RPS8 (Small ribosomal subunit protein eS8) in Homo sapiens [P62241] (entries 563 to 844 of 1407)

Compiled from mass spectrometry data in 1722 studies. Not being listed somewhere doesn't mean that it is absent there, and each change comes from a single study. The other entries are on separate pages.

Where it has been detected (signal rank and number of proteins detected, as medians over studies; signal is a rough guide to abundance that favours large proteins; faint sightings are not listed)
HCC38 cells	rank 170 of 960 (1 study)
KMS-34 cells	rank 370 of 4700 (1 study)
osteosarcoma cells	rank 460 of 7100 (1 study)
mesangial cells	rank 450 of 6800 (1 study)
thoracic aorta	rank 450 of 6800 (1 study)
MKN45 cells	rank 270 of 2400 (1 study)
breast lobules	rank 160 of 900 (1 study)
colon	rank 330 of 3500 (10 studies, middle half 210 to 650)
T2 cells	rank 380 of 4700 (1 study)
Mast97 cells	rank 520 of 8700 (1 study)
WI-38 cells	rank 280 of 2500 (1 study)
B cells	rank 300 of 2900 (3 studies, 140 to 3100)
pericytes (Homo sapiens with Severe acute respiratory syndrome coronavirus 2)	rank 450 of 6500 (1 study)
MSTO-211H spheroids	rank 110 of 360 (1 study)
iPSC-derived neural stem cells (Homo sapiens with Zika virus)	rank 220 of 1500 (1 study)
articular cartilage	rank 350 of 3800 (2 studies, 250 to 440)
head and neck squamous cell carcinoma tumor	rank 540 of 9200 (1 study)
H1975 cells	rank 310 of 3000 (1 study)
duodenum	rank 200 of 1300 (2 studies, 140 to 270)
pericytes (Homo sapiens with Human immunodeficiency virus 1 with Severe acute respiratory syndrome coronavirus 2)	rank 450 of 6500 (1 study)
skin	rank 240 of 1900 (16 studies, middle half 150 to 370)
NB1 cells	rank 520 of 8300 (2 studies, 89 to 940)
UM-UC-3 cells	rank 360 of 4100 (2 studies, 270 to 460)
differentiated SH-SY5Y cells	rank 210 of 1300 (1 study)
Huh7 cells (Homo sapiens with MERS coronavirus)	rank 470 of 6900 (1 study)
embryoid bodies	rank 480 of 7200 (1 study)
BT-549 cells	rank 440 of 5900 (4 studies, 160 to 710)
MAST109 cells	rank 540 of 8700 (1 study)
iPSC-derived cardioids	rank 400 of 4600 (1 study)
bronchial epithelial cells (Homo sapiens with Severe acute respiratory syndrome-related coronavirus)	rank 430 of 5400 (1 study)
A549-hACE2 cells (Homo sapiens with Severe acute respiratory syndrome coronavirus 2)	rank 480 of 6700 (1 study)
BT12 cells	rank 290 of 2400 (1 study)
A549-hACE2 cells	rank 480 of 6700 (1 study)
A549 cells (Homo sapiens with Human adenovirus C serotype 5)	rank 440 of 5600 (1 study)
ovary	rank 360 of 3600 (2 studies, 310 to 410)
bronchial epithelial cells (Homo sapiens with Severe acute respiratory syndrome coronavirus 2)	rank 440 of 5400 (1 study)
iPSC-derived midbrain dopaminergic neurons	rank 500 of 6800 (2 studies, 190 to 800)
OSU-CLL cells	rank 180 of 840 (1 study)
astrocytes (Homo sapiens with Human immunodeficiency virus 1 with Severe acute respiratory syndrome coronavirus 2)	rank 450 of 5600 (1 study)
Burkitt lymphoma tumor	rank 420 of 4900 (1 study)
SNU-475 cells	rank 200 of 1000 (1 study)
endometrial stromal cells	rank 220 of 1300 (1 study)
urinary bladder	rank 340 of 3100 (2 studies, 300 to 380)
ovarian clear cell carcinoma cells	rank 480 of 6100 (1 study)
iPSC-derived microglia	rank 430 of 4800 (4 studies, 290 to 590)
iPSC-derived neural stem cells	rank 240 of 1500 (1 study)
NT2 cells	rank 480 of 6100 (2 studies, 84 to 880)
primary hepatocytes	rank 440 of 4900 (3 studies, 380 to 490)
honeycomb cyst airway	rank 370 of 3500 (1 study)
placental villi (Homo sapiens with Zika virus)	rank 360 of 3200 (1 study)
SUIT-2.028 cells	rank 260 of 1700 (1 study)
monocyte-derived dendritic cells	rank 290 of 2100 (1 study)
3D intestinal model	rank 210 of 1100 (1 study)
acute myeloid leukemia cells	rank 420 of 4300 (1 study)
glioblastoma stem cells	rank 350 of 2900 (2 studies, 180 to 510)
circulating osteoprogenitor cells	rank 340 of 2900 (1 study)
N/TERT-1 keratinocytes	rank 530 of 6900 (1 study)
BT-474 cells	rank 490 of 5800 (4 studies, 95 to 1100)
SEM cells	rank 580 of 8100 (1 study)
glioblastoma	rank 380 of 3400 (8 studies, middle half 330 to 540)
BT40 cells	rank 440 of 4600 (1 study)
LNCaP-abl cells	rank 280 of 1900 (1 study)
tumor-associated macrophages	rank 440 of 4700 (2 studies, 350 to 540)
liver	rank 440 of 4700 (21 studies, middle half 370 to 600)
KBM-7 cells	rank 570 of 7500 (1 study)
bone marrow stromal cells	rank 350 of 2800 (2 studies, 190 to 500)
HFFF2 cells (Homo sapiens with Human betaherpesvirus 5)	rank 540 of 6800 (1 study)
BEAS-2B cells	rank 330 of 2500 (3 studies, 36 to 410)
cortical organoids	rank 460 of 4800 (5 studies, 190 to 1500)
MCF7 and T47D cells	rank 580 of 7400 (1 study)
pancreatic tumor	rank 480 of 5100 (4 studies, 360 to 750)
anterior lens capsule	rank 490 of 5500 (1 study)
pancreatic tumor stroma	rank 290 of 1900 (1 study)
cultured breast cell line	rank 560 of 6900 (1 study)
sperm	rank 390 of 3300 (8 studies, middle half 280 to 570)
cultured adipocytes	rank 530 of 6000 (1 study)
tubulointerstitium	rank 250 of 1300 (1 study)
macrophages	rank 420 of 3600 (2 studies, 330 to 500)
pancreatic ductal adenocarcinoma cells	rank 260 of 1400 (1 study)
HaCaT cells (Homo sapiens with Human alphaherpesvirus 1)	rank 530 of 5800 (1 study)
hepatocytes	rank 410 of 3500 (7 studies, 350 to 530)
BPH1 cells	rank 280 of 1600 (1 study)
valve interstitial cells	rank 610 of 7600 (1 study)
WM989-A6-G3 cells	rank 120 of 280 (1 study)
iPSC-derived myoblasts	rank 530 of 5700 (1 study)
NUGC-4 cells	rank 340 of 2300 (1 study)
3D intestinal model (Homo sapiens with Entamoeba histolytica)	rank 250 of 1200 (1 study)
Patu-T cells	rank 380 of 2800 (1 study)
fibroblastic foci	rank 320 of 2000 (2 studies, 250 to 390)
skeletal muscle myotubes	rank 420 of 3400 (2 studies, 97 to 740)
medial ganglionic eminence	rank 200 of 760 (1 study)
LN-229 cells	rank 320 of 2000 (2 studies, 100 to 540)
SNU-C5 cells (Homo sapiens with Escherichia coli)	rank 700 of 9100 (1 study)
colon mucosa	rank 450 of 3700 (4 studies, 350 to 910)
HLE-B3 cells	rank 500 of 4600 (1 study)
colorectal cancer organoids	rank 580 of 6200 (3 studies, 350 to 1300)
PANC-1 and stellate cell co-culture	rank 350 of 2200 (1 study)
placental villi	rank 420 of 3200 (1 study)
EBC-1 cells	rank 630 of 7100 (1 study)
MDA-MB-436 cells	rank 300 of 1600 (1 study)
GP2d cells	rank 590 of 6200 (1 study)
skull	rank 490 of 4200 (2 studies, 350 to 630)
amnion	rank 340 of 2100 (1 study)
gingival crevicular fluid (Homo sapiens with microbial community)	rank 370 of 2500 (1 study)
1411H cells	rank 340 of 2100 (1 study)
sensorimotor cortex	rank 430 of 3200 (1 study)
thyroid	rank 340 of 1900 (3 studies, 200 to 1300)
distal colon	rank 300 of 1600 (1 study)
fibroblasts (Homo sapiens with Human betaherpesvirus 5)	rank 640 of 6900 (1 study)
UPMM3 cells	rank 440 of 3200 (1 study)
vertebra bone marrow	rank 570 of 5400 (1 study)
paraganglioma	rank 450 of 3500 (1 study)
SNU-C5 cells	rank 690 of 8000 (1 study)
dermal microvascular endothelial cells	rank 630 of 6700 (2 studies, 290 to 980)
intervertebral disc (Homo sapiens with Mycobacterium tuberculosis)	rank 290 of 1400 (1 study)
intracellular in epithelial cells (Pseudomonas aeruginosa with Homo sapiens)	rank 510 of 4200 (1 study)
oral squamous cell carcinoma tissue	rank 320 of 1700 (1 study)
HFFF2 cells	rank 640 of 6700 (1 study)
high-grade glioma	rank 460 of 3500 (2 studies, 290 to 640)
HCCLM3 cells	rank 600 of 5800 (1 study)
hepatic progenitor cells	rank 460 of 3400 (1 study)
semen	rank 340 of 1800 (1 study)
iPSC-derived neural stem cells (Homo sapiens with Dengue virus)	rank 310 of 1500 (1 study)
naive pluripotent stem cells	rank 530 of 4300 (1 study)
SiHa cells (Homo sapiens with Human papillomavirus type 16)	rank 510 of 3900 (1 study)
cancer-associated fibroblasts	rank 660 of 6700 (2 studies, 180 to 1100)
epithelium overlying fibroblastic foci	rank 410 of 2500 (1 study)
proximal colon	rank 320 of 1600 (1 study)
middle temporal gyrus	rank 470 of 3200 (1 study)
lung	rank 460 of 3100 (11 studies, middle half 310 to 790)
anus	rank 420 of 2600 (1 study)
iPSC-derived cortical neurons	rank 610 of 5500 (2 studies, 180 to 1000)
pancreatic duct-like organoids	rank 600 of 5200 (2 studies, 420 to 770)
diffuse intrinsic pontine glioma cells	rank 430 of 2600 (1 study)
adrenal gland	rank 660 of 6300 (3 studies, 290 to 980)
Huh7 cells (Homo sapiens with SARS coronavirus)	rank 670 of 6500 (1 study)
bone marrow plasma cells	rank 590 of 4900 (2 studies, 150 to 1000)
RERF-LC-KJ cells	rank 480 of 3300 (1 study)
MDA-MB-435 cells	rank 380 of 2000 (1 study)
lateral ganglionic eminence	rank 230 of 770 (1 study)
kidney tubules	rank 600 of 5000 (1 study)
HFFF-TERT fibroblasts (Homo sapiens with Vaccinia virus)	rank 710 of 6900 (2 studies, 640 to 780)
striatum	rank 250 of 840 (1 study)
HCA2 fibroblasts	rank 380 of 2000 (1 study)
RMG-1 cells	rank 430 of 2500 (1 study)
glomerulus	rank 370 of 1800 (5 studies, 210 to 530)
BeWo b30 cells	rank 550 of 4000 (1 study)
HFFF-TERT fibroblasts	rank 730 of 6900 (2 studies, 640 to 820)
skull bone marrow	rank 580 of 4300 (1 study)
nasal epithelium ALI culture	rank 580 of 4300 (1 study)
nasal epithelium ALI culture (Homo sapiens with Severe acute respiratory syndrome coronavirus 2)	rank 580 of 4300 (1 study)
HFFF-TERT fibroblasts (Homo sapiens with human cytomegalovirus)	rank 680 of 5800 (1 study)
trigeminal ganglion	rank 420 of 2300 (1 study)
gingiva	rank 340 of 1400 (1 study)
cerebellar cortex	rank 260 of 790 (1 study)
glomeruli	rank 370 of 1600 (3 studies, 180 to 530)
pheochromocytoma cells	rank 550 of 3600 (1 study)
prostate	rank 460 of 2500 (4 studies, 280 to 910)
blood neutrophils	rank 570 of 3800 (9 studies, middle half 500 to 780)
sonicate fluid	rank 480 of 2700 (1 study)
skin mast cells	rank 500 of 2900 (1 study)
medulloblastoma	rank 810 of 7700 (2 studies, 270 to 1400)
kidney cortex	rank 520 of 3100 (3 studies, 36 to 900)
intestine	rank 460 of 2400 (2 studies, 48 to 870)
breast	rank 450 of 2300 (6 studies, 270 to 810)
iPSC-derived neural cells	rank 860 of 8300 (1 study)
heart left ventricle	rank 620 of 4300 (4 studies, 610 to 1000)
retinal pigment epithelium	rank 800 of 7100 (1 study)
interventricular septum	rank 700 of 5400 (1 study)
arterial media	rank 250 of 670 (1 study)
ileal surface epithelium	rank 310 of 1100 (1 study)
seminal vesicle	rank 410 of 1800 (1 study)
iPSC-derived neuronal cells	rank 830 of 7600 (1 study)
endothelial cells	rank 490 of 2700 (2 studies, 200 to 780)
lymphoblastoid cells	rank 580 of 3600 (2 studies, 290 to 860)
synovial membrane	rank 800 of 7000 (1 study)
foreskin fibroblasts	rank 530 of 3000 (3 studies, 170 to 1100)
meningioma	rank 320 of 1100 (3 studies, 300 to 760)
cerebellar white matter	rank 290 of 890 (1 study)
chorionic villi	rank 330 of 1100 (2 studies, 300 to 360)
tumor	rank 780 of 6200 (1 study)
heart	rank 520 of 2800 (5 studies, 320 to 920)
UPMM2 cells	rank 540 of 3000 (1 study)
mammary gland	rank 310 of 950 (1 study)
Hep3B2.1-7 cells	rank 810 of 6600 (1 study)
umbilical cord blood	rank 470 of 2200 (1 study)
A549 cells (Homo sapiens with Simian adenovirus Y25 with Severe acute respiratory syndrome coronavirus 2)	rank 800 of 6400 (1 study)
inner foreskin	rank 240 of 580 (1 study)
midbrain organoids	rank 660 of 4400 (2 studies, 580 to 740)
coronary artery	rank 300 of 880 (1 study)
JJN-3 cells	rank 930 of 8400 (1 study)
iPSC-derived skeletal muscle cells	rank 340 of 1200 (1 study)
hepatocyte spheroids	rank 570 of 3200 (3 studies, 250 to 690)
RT-112 cells	rank 520 of 2600 (2 studies, 210 to 820)
dorsal subventricular zone	rank 280 of 770 (1 study)
seminal plasma	rank 280 of 780 (1 study)
mature scar	rank 380 of 1400 (1 study)
RD cells (Homo sapiens with Enterovirus A71)	rank 520 of 2600 (1 study)
NCI-H929 cells	rank 940 of 8500 (1 study)
brown adipocytes	rank 570 of 3100 (1 study)
HFFF-TERT fibroblasts (Homo sapiens with Human betaherpesvirus 5)	rank 880 of 7000 (2 studies, 550 to 1200)
decidua	rank 460 of 1900 (1 study)
outer foreskin	rank 260 of 600 (1 study)
IMR-32 cells	rank 600 of 3200 (1 study)
right atrium	rank 780 of 5200 (2 studies, 770 to 790)
pancreatic stroma	rank 480 of 2000 (1 study)
gastric tumor tissue immune cells	rank 440 of 1600 (1 study)
SNU-423 cells	rank 880 of 6600 (1 study)
outer annulus fibrosus	rank 420 of 1500 (1 study)
left atrium	rank 790 of 5300 (1 study)
synovial fibroblasts	rank 700 of 4100 (2 studies, 420 to 980)
BJ fibroblasts	rank 550 of 2500 (1 study)
liver spheroids	rank 670 of 3700 (2 studies, 480 to 860)
perirhinal cortex	rank 780 of 4900 (1 study)
internal thoracic artery endothelial cells	rank 610 of 3000 (1 study)
myospheres	rank 560 of 2500 (1 study)
lung alveoli	rank 460 of 1700 (1 study)
chronic lymphocytic leukemia cells	rank 720 of 4000 (2 studies, 120 to 1300)
myocardium	rank 600 of 2800 (1 study)
peripheral blood mononuclear cells	rank 880 of 5900 (5 studies, 190 to 1300)
bronchoalveolar lavage fluid	rank 650 of 3300 (2 studies, 360 to 940)
pluripotent stem cell-derived neurons	rank 730 of 4100 (1 study)
dental pulp	rank 340 of 870 (1 study)
lung fibroblasts on scaffold	rank 230 of 390 (1 study)
blood serum	rank 360 of 980 (2 studies, 250 to 480)
adipocytes	rank 710 of 3700 (2 studies, 700 to 710)
THP-1 macrophages (Homo sapiens with Vaccinia virus)	rank 990 of 7200 (1 study)
VM-Cub-1 cells	rank 570 of 2400 (1 study)
terminal ileum	rank 460 of 1500 (1 study)
placenta	rank 470 of 1600 (3 studies, 320 to 650)
cervix	rank 250 of 460 (1 study)
substantia nigra	rank 820 of 4800 (3 studies, 580 to 1200)
left ventricle	rank 840 of 5000 (5 studies, 670 to 1400)
liver microtissues	rank 430 of 1300 (1 study)
kidney	rank 650 of 3000 (9 studies, middle half 390 to 830)
amniotic fluid cells	rank 560 of 2200 (2 studies, 80 to 1000)
MDA-MB-231-LM2 cells	rank 900 of 5600 (1 study)
upper respiratory tract swabs (Homo sapiens with Severe acute respiratory syndrome coronavirus 2)	rank 420 of 1200 (1 study)
HBLAK cells	rank 600 of 2400 (1 study)
carotid atherosclerotic plaque	rank 670 of 3000 (2 studies, 340 to 1000)
GSC456 glioblastoma stem cells	rank 1000 of 7000 (1 study)
meninges	rank 650 of 2800 (2 studies, 570 to 730)
SGBS preadipocytes	rank 630 of 2600 (1 study)
skeletal muscle organoids	rank 380 of 920 (1 study)
RC-K8 cells	rank 1100 of 7800 (1 study)
brain	rank 840 of 4500 (4 studies, 660 to 1500)
alveoli	rank 470 of 1400 (1 study)
subcutaneous adipose tissue	rank 790 of 3900 (3 studies, 730 to 1100)
subplate	rank 360 of 830 (1 study)
right atrial appendage	rank 790 of 3900 (1 study)
K029A cells	rank 1000 of 6600 (1 study)
iPSC-derived retinal pigment epithelium	rank 1100 of 7600 (1 study)
cancer cell lines	rank 1100 of 6900 (2 studies, 920 to 1200)
aortic valve	rank 790 of 3800 (1 study)
adipose tissue mast cells	rank 700 of 3000 (1 study)
CHME3 cells	rank 790 of 3800 (1 study)
spinal cord	rank 370 of 820 (1 study)
NCI-H1568 cells	rank 1100 of 7200 (1 study)
pancreatic neuroendocrine neoplasm	rank 1100 of 7000 (1 study)
fibroblasts (Homo sapiens with Murine respirovirus)	rank 1100 of 7300 (1 study)
iris	rank 690 of 2800 (1 study)
small intestine epithelium	rank 390 of 890 (1 study)
temporal cortex	rank 920 of 4800 (2 studies, 360 to 1500)
tear fluid and conjunctival cells	rank 440 of 1100 (1 study)
brainstem	rank 860 of 4000 (1 study)
cerebellum	rank 840 of 3700 (4 studies, 410 to 1400)
colon submucosa/wall	rank 750 of 3000 (1 study)
tear fluid	rank 720 of 2700 (6 studies, 460 to 940)
kidney tubulointerstitium	rank 1100 of 6800 (1 study)
cerebral cortex	rank 950 of 4600 (6 studies, 210 to 1900)
CA1 region of hippocampus	rank 1000 of 5300 (1 study)
testis	rank 880 of 3900 (2 studies, 270 to 1500)
lung airway cells	rank 540 of 1500 (1 study)
SW1710 cells	rank 710 of 2500 (1 study)
MRC-5 cells (Homo sapiens with Simian adenovirus Y25 with Severe acute respiratory syndrome coronavirus 2)	rank 1100 of 5900 (1 study)
cervical squamous cell carcinoma cells	rank 1200 of 6300 (1 study)
pancreatic cancer cell lines	rank 880 of 3500 (1 study)
gastric tumor tissue	rank 580 of 1500 (1 study)
frontal cortex	rank 890 of 3500 (6 studies, 460 to 2000)
HEK293T cells (Homo sapiens with Severe acute respiratory syndrome coronavirus 2)	rank 1100 of 5200 (1 study)
urothelial tumor cells	rank 930 of 3700 (1 study)
femoral artery	rank 920 of 3600 (1 study)